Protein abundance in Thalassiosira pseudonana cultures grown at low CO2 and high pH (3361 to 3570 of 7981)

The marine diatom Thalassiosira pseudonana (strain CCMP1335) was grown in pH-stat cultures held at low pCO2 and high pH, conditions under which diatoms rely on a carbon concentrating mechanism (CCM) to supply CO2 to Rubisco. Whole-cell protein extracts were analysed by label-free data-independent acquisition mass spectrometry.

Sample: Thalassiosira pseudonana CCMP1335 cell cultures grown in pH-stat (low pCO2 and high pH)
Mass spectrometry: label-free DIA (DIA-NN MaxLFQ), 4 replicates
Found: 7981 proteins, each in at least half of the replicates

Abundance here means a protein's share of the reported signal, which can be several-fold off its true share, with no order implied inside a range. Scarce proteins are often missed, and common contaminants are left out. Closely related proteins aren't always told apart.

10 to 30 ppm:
ADH1 – Probable alcohol dehydrogenase
APS4 – AP complex subunit sigma
ERCC2 – DNA 5'-3' helicase
GDH_1 – glutamate dehydrogenase (NADP(+))
MCM7 – DNA replication licensing factor MCM7
OCT1 – Probable 3-oxoacid coa-transferase
Q4VU87 – Copper-induced girdle band-associated cell surface protein
THAPSDRAFT_10266 – Protein pelota homolog
THAPSDRAFT_10278 – G domain-containing protein
THAPSDRAFT_10348 – HSF-type DNA-binding domain-containing protein
THAPSDRAFT_10409 – Exocyst complex component Sec8
THAPSDRAFT_11185 – Tyrosine specific protein phosphatases domain-containing protein
THAPSDRAFT_11261 – UDENN domain-containing protein
THAPSDRAFT_11342 – Uncharacterized protein
THAPSDRAFT_11615 – Catalase-peroxidase
THAPSDRAFT_11676 – Lon N-terminal domain-containing protein
THAPSDRAFT_12049 – VOC domain-containing protein
THAPSDRAFT_12141 – AB hydrolase-1 domain-containing protein
THAPSDRAFT_1217 – Uncharacterized protein
THAPSDRAFT_12441 – Inositol hexakisphosphate and diphosphoinositol-pentakisphosphate kinase
THAPSDRAFT_12500 – Uncharacterized protein
THAPSDRAFT_1291 – Uncharacterized protein
THAPSDRAFT_12982 – Midasin
THAPSDRAFT_1520 – Uncharacterized protein
THAPSDRAFT_1638 – Uncharacterized protein
THAPSDRAFT_16695 – IST1-like protein
THAPSDRAFT_17024 – Protein kinase domain-containing protein
THAPSDRAFT_17140 – PABS domain-containing protein
THAPSDRAFT_17600 – J domain-containing protein
THAPSDRAFT_1788 – Uncharacterized protein
THAPSDRAFT_18090 – Thioredoxin domain-containing protein
THAPSDRAFT_20563 – Uncharacterized protein
THAPSDRAFT_20582 – Peptidase S54 rhomboid domain-containing protein
THAPSDRAFT_20593 – Fatty acid hydroxylase domain-containing protein
THAPSDRAFT_20597 – Uncharacterized protein
THAPSDRAFT_20601 – Metallo-beta-lactamase domain-containing protein
THAPSDRAFT_20629 – YCII-related domain-containing protein
THAPSDRAFT_20656 – Uncharacterized protein
THAPSDRAFT_20683 – N-acetyltransferase domain-containing protein
THAPSDRAFT_20776 – Uncharacterized protein
THAPSDRAFT_20873 – PCIF1 WW domain-containing protein
THAPSDRAFT_20892 – Phytase-like domain-containing protein
THAPSDRAFT_20953 – Peptidase S1 domain-containing protein
THAPSDRAFT_21110 – SAM-dependent MTase RsmB/NOP-type domain-containing protein
THAPSDRAFT_21122 – Sister chromatid cohesion protein
THAPSDRAFT_21147 – Uncharacterized protein
THAPSDRAFT_21165 – Uncharacterized protein
THAPSDRAFT_21246 – RRM domain-containing protein
THAPSDRAFT_21257 – PH domain-containing protein
THAPSDRAFT_21268 – PHD-type domain-containing protein
THAPSDRAFT_21274 – Uncharacterized protein
THAPSDRAFT_21291 – Uncharacterized protein
THAPSDRAFT_21334 – Histidine kinase domain-containing protein
THAPSDRAFT_21420 – Conserved oligomeric Golgi complex subunit 3 C-terminal domain-containing protein
THAPSDRAFT_21633 – Cyclin N-terminal domain-containing protein
THAPSDRAFT_21757 – PLC-like phosphodiesterase
THAPSDRAFT_21804 – Uncharacterized protein
THAPSDRAFT_21820 – Uncharacterized protein
THAPSDRAFT_21869 – Exportin-4
THAPSDRAFT_22025 – Uncharacterized protein
THAPSDRAFT_22150 – DHHA2 domain-containing protein
THAPSDRAFT_22168 – ERD4-related membrane protein
THAPSDRAFT_22220 – Spondin domain-containing protein
THAPSDRAFT_22221 – Uncharacterized protein
THAPSDRAFT_22472 – Nucleotide-diphospho-sugar transferase domain-containing protein
THAPSDRAFT_22511 – Fatty acid desaturase domain-containing protein
THAPSDRAFT_22618 – Branchpoint-bridging protein
THAPSDRAFT_22643 – RING-type domain-containing protein
THAPSDRAFT_22709 – Uncharacterized protein
THAPSDRAFT_22757 – SET domain-containing protein
THAPSDRAFT_22916 – EF-hand domain-containing protein
THAPSDRAFT_23047 – Uncharacterized protein
THAPSDRAFT_23095 – Ubiquitin conjugating enzyme
THAPSDRAFT_23150 – AMP-dependent synthetase/ligase domain-containing protein
THAPSDRAFT_23210 – Cns1/TTC4 wheel domain-containing protein
THAPSDRAFT_23217 – Uncharacterized protein
THAPSDRAFT_23249 – NADH dehydrogenase [ubiquinone] iron-sulfur protein 4, mitochondrial
THAPSDRAFT_23261 – Zn(2)-C6 fungal-type domain-containing protein
THAPSDRAFT_23269 – Uncharacterized protein
THAPSDRAFT_23271 – Uncharacterized protein
THAPSDRAFT_2371 – Uncharacterized protein
THAPSDRAFT_23816 – SMODS and SLOG-associating 2TM effector domain-containing protein
THAPSDRAFT_2399 – Strictosidine synthase conserved region domain-containing protein
THAPSDRAFT_24111 – Probable lipase
THAPSDRAFT_24212 – Uncharacterized protein
THAPSDRAFT_24314 – Uncharacterized protein
THAPSDRAFT_24364 – Protein kinase domain-containing protein
THAPSDRAFT_24418 – Phytase-like domain-containing protein
THAPSDRAFT_24457 – SAP domain-containing protein
THAPSDRAFT_2484 – Prolyl 4-hydroxylase alpha subunit Fe(2+) 2OG dioxygenase domain-containing protein
THAPSDRAFT_25017 – Uncharacterized protein
THAPSDRAFT_25028 – Uncharacterized protein
THAPSDRAFT_25052 – SAM domain-containing protein
THAPSDRAFT_25085 – Transmembrane protein
THAPSDRAFT_25193 – Methyltransferase FkbM domain-containing protein
THAPSDRAFT_25246 – RRM domain-containing protein
THAPSDRAFT_25270 – Uncharacterized protein
THAPSDRAFT_25307 – Uncharacterized protein
THAPSDRAFT_25518 – Uncharacterized protein
THAPSDRAFT_25582 – RRM domain-containing protein
THAPSDRAFT_25613 – Non-specific serine/threonine protein kinase
THAPSDRAFT_2578 – DUF1995 domain-containing protein
THAPSDRAFT_25847 – Uncharacterized protein
THAPSDRAFT_25897 – SD-repeat containing protein B domain-containing protein
THAPSDRAFT_261019 – HECT-type E3 ubiquitin transferase
THAPSDRAFT_261093 – Peptidase S49 domain-containing protein
THAPSDRAFT_261179 – Myotubularin phosphatase domain-containing protein
THAPSDRAFT_261650 – EamA domain-containing protein
THAPSDRAFT_261688 – Uncharacterized protein
THAPSDRAFT_261817 – 1-acyl-sn-glycerol-3-phosphate acyltransferase
THAPSDRAFT_262598 – Dna-directed RNA polymerase i
THAPSDRAFT_262880 – Uncharacterized protein
THAPSDRAFT_263472 – Uncharacterized protein
THAPSDRAFT_263557 – L domain-like protein
THAPSDRAFT_263656 – GPI inositol-deacylase
THAPSDRAFT_263663 – Uncharacterized protein
THAPSDRAFT_264391 – Calcineurin-like phosphoesterase domain-containing protein
THAPSDRAFT_264407 – indole-3-glycerol-phosphate synthase
THAPSDRAFT_264421 – ABC transporter protein
THAPSDRAFT_26473 – Serine/threonine-protein phosphatase
THAPSDRAFT_264851 – Orc1-like AAA ATPase domain-containing protein
THAPSDRAFT_268266 – serine C-palmitoyltransferase
THAPSDRAFT_268358 – Trimethylguanosine synthase
THAPSDRAFT_268629 – Pseudouridine synthase RsuA/RluA-like domain-containing protein
THAPSDRAFT_268825 – Cullin family profile domain-containing protein
THAPSDRAFT_268844 – Uncharacterized protein
THAPSDRAFT_268902 – peptidylprolyl isomerase
THAPSDRAFT_269064 – Nuclear pore complex protein
THAPSDRAFT_269802 – Conserved oligomeric Golgi complex subunit 7
THAPSDRAFT_270000 – Signal peptidase
THAPSDRAFT_270299 – Uncharacterized protein
THAPSDRAFT_270302 – Glucose-6-phosphate isomerase
THAPSDRAFT_270361 – Bicarbonate transporter-like transmembrane domain-containing protein
THAPSDRAFT_27599 – Importin N-terminal domain-containing protein
THAPSDRAFT_27773 – Cyclic nucleotide-binding domain-containing protein
THAPSDRAFT_27986 – LMBR1-like membrane protein
THAPSDRAFT_2895 – Uncharacterized protein
THAPSDRAFT_3051 – Uncharacterized protein
THAPSDRAFT_3081 – DUF393 domain-containing protein
THAPSDRAFT_3105 – GH16 domain-containing protein
THAPSDRAFT_31543 – AAA+ ATPase domain-containing protein
THAPSDRAFT_32098 – histone deacetylase
THAPSDRAFT_33109 – Enoyl reductase (ER) domain-containing protein
THAPSDRAFT_3314 – Uncharacterized protein
THAPSDRAFT_3327 – TLDc domain-containing protein
THAPSDRAFT_33929 – Thioredoxin domain-containing protein
THAPSDRAFT_3481 – Uncharacterized protein
THAPSDRAFT_35087 – FAD/NAD(P)-binding domain-containing protein
THAPSDRAFT_35207 – EngB-type G domain-containing protein
THAPSDRAFT_36045 – Ubiquitin conjugating enzyme
THAPSDRAFT_36273 – Diphthine--ammonia ligase
THAPSDRAFT_3691 – Uncharacterized protein
THAPSDRAFT_37409 – VWFA domain-containing protein
THAPSDRAFT_37464 – Peptidyl-prolyl cis-trans isomerase
THAPSDRAFT_3755 – DUF445 domain-containing protein
THAPSDRAFT_37810 – guanylate kinase
THAPSDRAFT_37911 – peptidylprolyl isomerase
THAPSDRAFT_38933 – ABC1 atypical kinase-like domain-containing protein
THAPSDRAFT_40089 – Serine/threonine-protein kinase RIO2
THAPSDRAFT_4049 – Uncharacterized protein
THAPSDRAFT_40978 – Matrin-type domain-containing protein
THAPSDRAFT_40995 – Deoxyribodipyrimidine photo-lyase
THAPSDRAFT_4126 – Vitamin K epoxide reductase domain-containing protein
THAPSDRAFT_41650 – Glucose-methanol-choline oxidoreductase N-terminal domain-containing protein
THAPSDRAFT_4168 – Uncharacterized protein
THAPSDRAFT_4454 – Fe2OG dioxygenase domain-containing protein
THAPSDRAFT_4632 – Fe2OG dioxygenase domain-containing protein
THAPSDRAFT_4767 – Uncharacterized protein
THAPSDRAFT_5439 – Uncharacterized protein
THAPSDRAFT_5584 – Fe2OG dioxygenase domain-containing protein
THAPSDRAFT_5706 – Uncharacterized protein
THAPSDRAFT_5927 – UBX domain-containing protein
THAPSDRAFT_6012 – Uncharacterized protein
THAPSDRAFT_6130 – Uncharacterized protein
THAPSDRAFT_6138 – Uncharacterized protein
THAPSDRAFT_6323 – Uncharacterized protein
THAPSDRAFT_6356 – Borealin N-terminal domain-containing protein
THAPSDRAFT_7474 – PITH domain-containing protein
THAPSDRAFT_7642 – AB hydrolase-1 domain-containing protein
THAPSDRAFT_7890 – HORMA domain-containing protein
THAPSDRAFT_8014 – Uncharacterized protein
THAPSDRAFT_8065 – Cytochrome b5 heme-binding domain-containing protein
THAPSDRAFT_8333 – Uncharacterized protein
THAPSDRAFT_8487 – NFACT RNA-binding domain-containing protein
THAPSDRAFT_8693 – Uncharacterized protein
THAPSDRAFT_8715 – Plastid lipid-associated protein/fibrillin conserved domain-containing protein
THAPSDRAFT_923 – SnoaL-like domain-containing protein
THAPSDRAFT_93 – Elongation of fatty acids protein
THAPSDRAFT_9524 – Plastid lipid-associated protein/fibrillin conserved domain-containing protein
THAPSDRAFT_979 – Uncharacterized protein
THAPSDRAFT_9967 – Methyltransferase type 11 domain-containing protein
THAPSDRAFT_9976 – PDZ domain-containing protein
THAPSDRAFT_bd1945 – Pentacotripeptide-repeat region of PRORP domain-containing protein
THAPSDRAFT_bd780 – Glutamine amidotransferase type-2 domain-containing protein
THAPS_10869 – Sm domain-containing protein
THAPS_17707 – NAD(P)-binding domain-containing protein
THAPS_17910 – E2 ubiquitin-conjugating enzyme
THAPS_23411 – HSF-type DNA-binding domain-containing protein
THAPS_23509 – Uncharacterized protein
THAPS_23539 – Uncharacterized protein
THAPS_23577 – Nudix hydrolase domain-containing protein
THAPS_23607 – TLC domain-containing protein
THAPS_263074 – Synaptobrevin
THAPS_269255 – Glutamine-dependent NAD(+) synthetase
THAPS_35401 – CobW C-terminal domain-containing protein
THAPS_35668 – Uncharacterized protein
THAPS_38025 – Peptide deformylase
THAPS_38143 – Uncharacterized protein
THAPS_38189 – Amine oxidase domain-containing protein
THAPS_6893 – Uncharacterized protein